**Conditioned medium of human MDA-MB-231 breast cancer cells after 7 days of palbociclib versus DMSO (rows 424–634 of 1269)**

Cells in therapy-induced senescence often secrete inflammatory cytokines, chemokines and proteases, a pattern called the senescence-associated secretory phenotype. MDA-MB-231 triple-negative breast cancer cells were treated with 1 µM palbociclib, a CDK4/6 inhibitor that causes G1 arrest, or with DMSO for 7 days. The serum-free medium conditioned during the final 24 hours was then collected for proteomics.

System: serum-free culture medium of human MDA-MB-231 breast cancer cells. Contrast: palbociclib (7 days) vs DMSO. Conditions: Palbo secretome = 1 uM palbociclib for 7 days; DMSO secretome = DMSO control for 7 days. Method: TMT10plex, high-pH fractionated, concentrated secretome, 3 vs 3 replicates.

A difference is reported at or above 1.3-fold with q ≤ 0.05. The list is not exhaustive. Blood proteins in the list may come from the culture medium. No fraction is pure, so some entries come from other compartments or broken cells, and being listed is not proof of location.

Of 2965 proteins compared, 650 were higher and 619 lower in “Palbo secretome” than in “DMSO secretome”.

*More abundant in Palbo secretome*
- EEF1D, Elongation factor 1-delta	1.7×, q=0.002
- BSG, Basigin	1.7×, q=9e-06
- ESYT1, Extended synaptotagmin-1	1.7×, q=1e-05
- INPPL1, Phosphatidylinositol 3,4,5-trisphosphate 5-phosphatase 2	1.7×, q=5e-05
- FKBP3, Peptidyl-prolyl cis-trans isomerase FKBP3	1.7×, q=3e-05
- CMBL, Carboxymethylenebutenolidase homolog	1.7×, q=3e-05
- CAP1, Adenylyl cyclase-associated protein 1	1.7×, q=4e-05
- CMPK1, UMP-CMP kinase	1.7×, q=1e-05
- SH3BGRL, Adapter SH3BGRL	1.7×, q=5e-05
- PODXL, Podocalyxin	1.7×, q=0.001
- SERPINB7, Serpin B7	1.7×, q=0.0001
- GLUD1, Glutamate dehydrogenase 1, mitochondrial	1.7×, q=0.003
- NDRG1, Protein NDRG1	1.7×, q=2e-05
- TIMP2, Metalloproteinase inhibitor 2	1.7×, q=6e-05
- AIFM1, Apoptosis-inducing factor 1, mitochondrial	1.7×, q=3e-05
- ACTR3, Actin-related protein 3	1.7×, q=1e-05
- UXS1, UDP-glucuronic acid decarboxylase 1	1.7×, q=3e-05
- GNAS, Guanine nucleotide-binding protein G(s) subunit alpha isoforms XLas	1.7×, q=2e-05
- DAP, Death-associated protein 1	1.7×, q=3e-05
- TXN2, Thioredoxin, mitochondrial	1.7×, q=0.0001
- NME2, Nucleoside diphosphate kinase B	1.7×, q=0.0001
- MYL6, Myosin light polypeptide 6	1.7×, q=4e-05
- ECHS1, Enoyl-CoA hydratase, mitochondrial	1.7×, q=0.0001
- PPIF, Peptidyl-prolyl cis-trans isomerase F, mitochondrial	1.7×, q=5e-05
- PLD3, 5'-3' exonuclease PLD3	1.7×, q=0.0001
- CALR, Calreticulin	1.7×, q=0.01
- SEPTIN8, Septin-8	1.7×, q=4e-05
- COTL1, Coactosin-like protein	1.7×, q=3e-05
- ATP1A1, Sodium/potassium-transporting ATPase subunit alpha-1	1.7×, q=3e-05
- C1QBP, Complement component 1 Q subcomponent-binding protein, mitochondrial	1.7×, q=0.0002
- CPNE1, Copine-1	1.7×, q=2e-05
- P4HA1, Prolyl 4-hydroxylase subunit alpha-1	1.7×, q=0.0001
- CNP, 2',3'-cyclic-nucleotide 3'-phosphodiesterase	1.7×, q=2e-05
- NPEPPS, Puromycin-sensitive aminopeptidase	1.7×, q=5e-05
- ACSS2, Acetyl-coenzyme A synthetase, cytoplasmic	1.7×, q=2e-05
- PTPN1, Tyrosine-protein phosphatase non-receptor type 1	1.7×, q=7e-05
- SCFD1, Sec1 family domain-containing protein 1	1.7×, q=3e-05
- RAB1B, Ras-related protein Rab-1B	1.7×, q=0.0001
- CNDP2, Cytosolic non-specific dipeptidase	1.7×, q=2e-05
- PYGL, Glycogen phosphorylase, liver form	1.7×, q=2e-05
- TBC1D4, TBC1 domain family member 4	1.7×, q=3e-05
- ZFPL1, Zinc finger protein-like 1	1.7×, q=7e-05
- FASN, Fatty acid synthase	1.7×, q=2e-05
- VPS26B, Vacuolar protein sorting-associated protein 26B	1.7×, q=2e-05
- UBE2N, Ubiquitin-conjugating enzyme E2 N	1.7×, q=6e-05
- PPIB, Peptidyl-prolyl cis-trans isomerase B	1.7×, q=0.0001
- NECAP2, Adaptin ear-binding coat-associated protein 2	1.7×, q=3e-05
- MVD, Diphosphomevalonate decarboxylase	1.7×, q=2e-05
- BMPER, BMP-binding endothelial regulator protein	1.7×, q=1e-05
- SPTAN1, Spectrin alpha chain, non-erythrocytic 1	1.6×, q=3e-05
- GALNS, N-acetylgalactosamine-6-sulfatase	1.6×, q=9e-05
- ARPC2, Actin-related protein 2/3 complex subunit 2	1.6×, q=1e-05
- GRPEL1, GrpE protein homolog 1, mitochondrial	1.6×, q=0.0002
- COPZ1, Coatomer subunit zeta-1	1.6×, q=0.0001
- PRDX1, Peroxiredoxin-1	1.6×, q=3e-05
- EPS8L2, Epidermal growth factor receptor kinase substrate 8-like protein 2	1.6×, q=3e-05
- KTN1, Kinectin	1.6×, q=4e-05
- EEF1B2, Elongation factor 1-beta	1.6×, q=0.002
- PSMB9, Proteasome subunit beta type-9	1.6×, q=2e-05
- TXNDC17, Thioredoxin domain-containing protein 17	1.6×, q=2e-05
- DNAJB12, DnaJ homolog subfamily B member 12	1.6×, q=0.0001
- DPP3, Dipeptidyl peptidase 3	1.6×, q=6e-05
- PSME1, Proteasome activator complex subunit 1	1.6×, q=4e-05
- GFPT1, Glutamine--fructose-6-phosphate aminotransferase [isomerizing] 1	1.6×, q=1e-05
- GSS, Glutathione synthetase	1.6×, q=6e-05
- GFUS, GDP-L-fucose synthase	1.6×, q=3e-05
- VAPB, Vesicle-associated membrane protein-associated protein B/C	1.6×, q=0.0001
- SUOX, Sulfite oxidase, mitochondrial	1.6×, q=0.0008
- REXO2, Oligoribonuclease, mitochondrial	1.6×, q=2e-05
- LDHA, L-lactate dehydrogenase A chain	1.6×, q=0.0002
- PSME2, Proteasome activator complex subunit 2	1.6×, q=2e-05
- LIMA1, LIM domain and actin-binding protein 1	1.6×, q=4e-05
- HMGA1, High mobility group protein HMG-I/HMG-Y	1.6×, q=0.005
- GM2A, Ganglioside GM2 activator	1.6×, q=3e-05
- CCDC9B, Coiled-coil domain-containing protein 9B	1.6×, q=0.0004
- ANXA2, Annexin A2	1.6×, q=0.0008
- PYGB, Glycogen phosphorylase, brain form	1.6×, q=2e-05
- VASN, Vasorin	1.6×, q=2e-05
- LDHB, L-lactate dehydrogenase B chain	1.6×, q=0.0003
- PGK1, Phosphoglycerate kinase 1	1.6×, q=8e-05
- TXNRD1, Thioredoxin reductase 1, cytoplasmic	1.6×, q=6e-05
- SLC44A2, Choline transporter-like protein 2	1.6×, q=2e-05
- AP2B1, AP-2 complex subunit beta	1.6×, q=3e-05
- MCAM, Cell surface glycoprotein MUC18	1.6×, q=3e-05
- MYOF, Myoferlin	1.6×, q=6e-05
- HYI, Putative hydroxypyruvate isomerase	1.6×, q=5e-05
- MTPN, Myotrophin	1.6×, q=0.0001
- LAMP2, Lysosome-associated membrane glycoprotein 2	1.6×, q=6e-05
- ARPC5, Actin-related protein 2/3 complex subunit 5	1.6×, q=2e-05
- PDIA6, Protein disulfide-isomerase A6	1.6×, q=0.0004
- ALDOA, Fructose-bisphosphate aldolase A	1.6×, q=3e-05
- EIF2S2, Eukaryotic translation initiation factor 2 subunit 2	1.6×, q=0.001
- GABARAPL2, Gamma-aminobutyric acid receptor-associated protein-like 2	1.6×, q=2e-05
- AKR1B1, Aldo-keto reductase family 1 member B1	1.6×, q=0.002
- SQSTM1, Sequestosome-1	1.6×, q=4e-05
- CLIC6, Chloride intracellular channel protein 6	1.6×, q=2e-05
- SAA2, Serum amyloid A-2 protein	1.6×, q=0.0006
- DCTN2, Dynactin subunit 2	1.6×, q=3e-05
- CLTC, Clathrin heavy chain 1	1.6×, q=8e-05
- ACADVL, Very long-chain specific acyl-CoA dehydrogenase, mitochondrial	1.6×, q=0.0004
- SBDS, Ribosome maturation protein SBDS	1.6×, q=0.0001
- SCP2, Sterol carrier protein 2	1.6×, q=0.0003
- FLOT1, Flotillin-1	1.6×, q=0.001
- ENDOD1, Endonuclease domain-containing 1 protein	1.6×, q=0.0004
- CS, Citrate synthase, mitochondrial	1.6×, q=0.005

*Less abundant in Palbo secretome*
- COL5A2, Collagen alpha-2(V) chain	1.6×, q=6e-05
- SRPX, Sushi repeat-containing protein SRPX	1.6×, q=2e-05
- FAM3A, Protein FAM3A	1.6×, q=0.0003
- ILKAP, Integrin-linked kinase-associated serine/threonine phosphatase 2C	1.6×, q=0.0001
- RCN3, Reticulocalbin-3	1.6×, q=5e-05
- FAM20C, Extracellular serine/threonine protein kinase FAM20C	1.6×, q=8e-05
- RPL24, Large ribosomal subunit protein eL24	1.6×, q=0.001
- COL3A1, Collagen alpha-1(III) chain	1.6×, q=0.0002
- HDAC2, Histone deacetylase 2	1.6×, q=0.0002
- SMAP2, Stromal membrane-associated protein 2	1.6×, q=0.01
- EIF4A3, Eukaryotic initiation factor 4A-III	1.6×, q=1e-05
- VCAM1, Vascular cell adhesion protein 1	1.6×, q=8e-05
- DNAAF5, Dynein axonemal assembly factor 5	1.6×, q=0.001
- SMU1, WD40 repeat-containing protein SMU1	1.6×, q=8e-05
- COL6A3, Collagen alpha-3(VI) chain	1.6×, q=3e-05
- RPL36, Large ribosomal subunit protein eL36	1.6×, q=7e-05
- AFM, Afamin	1.6×, q=9e-05
- NLE1, Notchless protein homolog 1	1.6×, q=5e-05
- HEXIM1, Protein HEXIM1	1.6×, q=1e-05
- B3GALNT1, UDP-GalNAc:beta-1,3-N-acetylgalactosaminyltransferase 1	1.6×, q=3e-05
- TLN2, Talin-2	1.6×, q=0.0002
- SPRING1, SREBP regulating gene protein	1.6×, q=0.001
- BTF3, Transcription factor BTF3	1.6×, q=3e-05
- NECTIN3, Nectin-3	1.6×, q=7e-05
- SMC1A, Structural maintenance of chromosomes protein 1A	1.6×, q=5e-05
- METTL13, eEF1A lysine and N-terminal methyltransferase	1.6×, q=7e-05
- HGH1, Protein HGH1 homolog	1.6×, q=0.0003
- PPT1, Palmitoyl-protein thioesterase 1	1.6×, q=0.0002
- OBSCN, Obscurin	1.6×, q=3e-05
- EFCAB14, EF-hand calcium-binding domain-containing protein 14	1.6×, q=0.0002
- EHD3, EH domain-containing protein 3	1.6×, q=8e-05
- RPL7, Large ribosomal subunit protein uL30	1.6×, q=0.0003
- RPL7A, Large ribosomal subunit protein eL8	1.6×, q=0.0005
- AKR1B15, Aldo-keto reductase family 1 member B15	1.6×, q=0.0002
- SPART, Spartin	1.6×, q=0.0004
- HMGB1, High mobility group protein B1	1.6×, q=4e-05
- CDH13, Cadherin-13	1.6×, q=0.0001
- CPNE4, Copine-4	1.6×, q=0.0003
- ESAM, Endothelial cell-selective adhesion molecule	1.6×, q=4e-05
- PODXL2, Podocalyxin-like protein 2	1.6×, q=3e-05
- RPL13, Large ribosomal subunit protein eL13	1.6×, q=0.0002
- HMGB3, High mobility group protein B3	1.6×, q=0.0002
- CLEC11A, C-type lectin domain family 11 member A	1.6×, q=4e-05
- SFPQ, Splicing factor, proline- and glutamine-rich	1.6×, q=7e-05
- WDR6, tRNA (34-2'-O)-methyltransferase regulator WDR6	1.6×, q=0.0001
- EFNA5, Ephrin-A5	1.6×, q=3e-05
- GEMIN5, Gem-associated protein 5	1.6×, q=0.0002
- FBLN1, Fibulin-1	1.6×, q=6e-05
- SPC24, Kinetochore protein Spc24	1.6×, q=0.005
- IGFBP3, Insulin-like growth factor-binding protein 3	1.6×, q=5e-05
- RALB, Ras-related protein Ral-B	1.6×, q=0.002
- A1BG, Alpha-1B-glycoprotein	1.6×, q=0.0003
- GGH, Gamma-glutamyl hydrolase	1.6×, q=0.0005
- RPL6, Large ribosomal subunit protein eL6	1.6×, q=0.0006
- APLP1, Amyloid beta precursor like protein 1	1.6×, q=0.0003
- LIPG, Endothelial lipase	1.6×, q=8e-05
- GSTM4, Glutathione S-transferase Mu 4	1.6×, q=7e-05
- NOTCH3, Neurogenic locus notch homolog protein 3	1.6×, q=6e-05
- ADAM8, Disintegrin and metalloproteinase domain-containing protein 8	1.6×, q=7e-05
- CD109, CD109 antigen	1.6×, q=0.0006
- C1QTNF3, Complement C1q tumor necrosis factor-related protein 3	1.6×, q=0.0001
- ABI3BP, Target of Nesh-SH3	1.6×, q=3e-05
- VPS18, Vacuolar protein sorting-associated protein 18 homolog	1.6×, q=0.0001
- GLG1, Golgi apparatus protein 1	1.6×, q=0.0002
- PHGDH, D-3-phosphoglycerate dehydrogenase	1.6×, q=0.0002
- CEP55, Centrosomal protein of 55 kDa	1.6×, q=9e-05
- CTBS, Di-N-acetylchitobiase	1.6×, q=0.0003
- FGFR1, Fibroblast growth factor receptor 1	1.6×, q=0.002
- SMARCA1, SWI/SNF-related matrix-associated actin-dependent regulator of chromatin subfamily A member 1	1.6×, q=0.0001
- THOC6, THO complex subunit 6	1.6×, q=0.0001
- ARHGAP35, Rho GTPase-activating protein 35	1.6×, q=8e-05
- COL1A1, Collagen alpha-1(I) chain	1.6×, q=0.0005
- LAMA5, Laminin subunit alpha-5	1.5×, q=9e-05
- OSMR, Oncostatin-M-specific receptor subunit beta	1.5×, q=0.0001
- DSC2, Desmocollin-2	1.5×, q=7e-05
- COL1A2, Collagen alpha-2(I) chain	1.5×, q=0.0003
- MERTK, Tyrosine-protein kinase Mer	1.5×, q=7e-05
- RNASE1, Ribonuclease pancreatic	1.5×, q=0.0002
- ACIN1, Apoptotic chromatin condensation inducer in the nucleus	1.5×, q=0.002
- ADM, Pro-adrenomedullin	1.5×, q=0.0008
- SERPING1, Plasma protease C1 inhibitor	1.5×, q=9e-05
- IL27RA, Interleukin-27 receptor subunit alpha	1.5×, q=0.0001
- ABHD14A, Protein ABHD14A	1.5×, q=3e-05
- CACNA2D1, Voltage-dependent calcium channel subunit alpha-2/delta-1	1.5×, q=8e-05
- NCAPG, Condensin complex subunit 3	1.5×, q=0.0009
- KPNA2, Importin subunit alpha-1	1.5×, q=5e-05
- DHX36, ATP-dependent DNA/RNA helicase DHX36	1.5×, q=0.0001
- NOTCH1, Neurogenic locus notch homolog protein 1	1.5×, q=9e-05
- LTBP1, Latent-transforming growth factor beta-binding protein 1	1.5×, q=7e-05
- GFPT2, Glutamine--fructose-6-phosphate aminotransferase [isomerizing] 2	1.5×, q=7e-05
- SMC2, Structural maintenance of chromosomes protein 2	1.5×, q=0.0001
- HACE1, E3 ubiquitin-protein ligase HACE1	1.5×, q=7e-05
- GCNT1, Beta-1,3-galactosyl-O-glycosyl-glycoprotein beta-1,6-N-acetylglucosaminyltransferase	1.5×, q=0.0002
- RTF2, Replication termination factor 2	1.5×, q=0.0002
- THBS3, Thrombospondin-3	1.5×, q=0.001
- IGFBP2, Insulin-like growth factor-binding protein 2	1.5×, q=0.0001
- SYMPK, Symplekin	1.5×, q=9e-05
- CTSC, Dipeptidyl peptidase 1	1.5×, q=0.0003
- DLGAP5, Disks large-associated protein 5	1.5×, q=0.0006
- SF3B5, Splicing factor 3B subunit 5	1.5×, q=0.0001
- SORT1, Sortilin	1.5×, q=5e-05
- CTSH, Pro-cathepsin H	1.5×, q=0.0002
- RPL10, Large ribosomal subunit protein uL16	1.5×, q=0.0007
- TRIM16, Tripartite motif-containing protein 16	1.5×, q=0.0005
- TWSG1, Twisted gastrulation protein homolog 1	1.5×, q=6e-05
- AGA, N(4)-(beta-N-acetylglucosaminyl)-L-asparaginase	1.5×, q=0.0006